## Large ribosomal subunit protein eL18 (RPL18) in Candida albicans

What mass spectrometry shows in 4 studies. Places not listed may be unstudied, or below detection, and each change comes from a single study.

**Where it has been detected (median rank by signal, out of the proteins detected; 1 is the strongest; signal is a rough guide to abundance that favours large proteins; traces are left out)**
- cultured cells — rank 65 of 3600 (3 studies, 52 to 88)
- bone marrow-derived macrophages (Mus musculus with Candida albicans) — rank 270 of 9300 (1 study)

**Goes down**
- Lee medium vs YNB minimal medium [Candida albicans SC5314 cells]: 1.9-fold (n=4)